# Arabidopsis thaliana MMT1 (Methionine S-methyltransferase)

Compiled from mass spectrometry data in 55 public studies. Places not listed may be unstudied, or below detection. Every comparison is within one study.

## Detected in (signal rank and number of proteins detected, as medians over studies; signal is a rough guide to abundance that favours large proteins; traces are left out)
• root | #610 of 5700 (6 studies, 350 to 960)
• leaf epidermis (Arabidopsis thaliana with Fusarium graminearum) | #540 of 3600 (1 study)
• leaf epidermis | #560 of 3700 (1 study)
• cell suspension culture | #990 of 4800 (1 study)
• whole plant | #1200 of 4600 (5 studies, 730 to 5500)
• mature pollen | #1100 of 3700 (1 study)
• seedling | #1300 of 4300 (17 studies, middle half 1000 to 1500)
• cultured cells | #1100 of 3500 (3 studies, 650 to 1800)
• leaf trichomes | #620 of 940 (1 study)
• shoot | #1400 of 4400 (5 studies, 680 to 2200)
• rosette | #1300 of 3800 (3 studies, 1200 to 1600)
• seed | #2000 of 7800 (1 study)
• leaf | #1300 of 3000 (9 studies, middle half 980 to 1700)
• seedling (Arabidopsis thaliana with Actinacidiphila cocklensis) | #1500 of 2400 (1 study)
• seedling (Arabidopsis thaliana with Actinacidiphila bryophytorum) | #1500 of 2400 (1 study)

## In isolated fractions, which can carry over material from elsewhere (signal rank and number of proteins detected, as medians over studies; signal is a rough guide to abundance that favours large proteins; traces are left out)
• hypocotyl, cytosol | #240 of 2900 (1 study)
• cotyledon, soluble fraction | #270 of 1800 (1 study)
• seed, polysomes | #910 of 5300 (1 study)
• cell suspension culture, soluble fraction | #1500 of 6000 (1 study)
• seed, monosomes | #1700 of 6300 (1 study)

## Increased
• rosette leaves of hydroponically grown Arabidopsis thaliana Col-0 plants; iron deficiency vs control: 2.3x (n=4)
• rosette leaves of hydroponically grown Arabidopsis thaliana Col-0 plants; simultaneous copper and iron deficiency vs control: 2.4x (n=4)
• leaves of Arabidopsis thaliana plants; hypk-1 mutant vs wild type: 1.6x (n=3)
• leaves of Arabidopsis thaliana; amiNAA10 knockdown vs wild type: 1.6x (n=3)
• seeds of Arabidopsis thaliana accession Col-0; imbibed (48 h) vs after-ripened seeds, monosomal fraction: 4.1x (n=3)
• seedlings of Arabidopsis thaliana Col-0; 150 mM NaCl for 2 days vs untreated, in Col-0: 1.7x (n=3)
• Arabidopsis thaliana plants; carbon starvation vs control with carbon, in atg5 knockout: 1.6x (n=4)

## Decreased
• seeds of Arabidopsis thaliana accession Cvi-0 vs seeds of Arabidopsis thaliana accession Col-0; Cvi-0 vs Col-0, imbibed seeds, monosomal fraction: 4.8x (n=3)
• seeds of Arabidopsis thaliana accession Cvi-0 vs seeds of Arabidopsis thaliana accession Col-0; Cvi-0 vs Col-0, imbibed seeds, polysomal fraction: 4.2x (n=3)

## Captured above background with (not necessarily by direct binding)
• GFP-trap pull-downs from rosette leaves of Arabidopsis thaliana 6 h after Pf0-1 avrRps4 infiltration; YFP-PAD4 pull-down vs YFP alone: 16x (n=4)
• GFP-trap pull-downs from rosette leaves of Arabidopsis thaliana 6 h after Pf0-1 avrRps4 infiltration; SAG101-YFP pull-down vs YFP alone: 30x (n=4)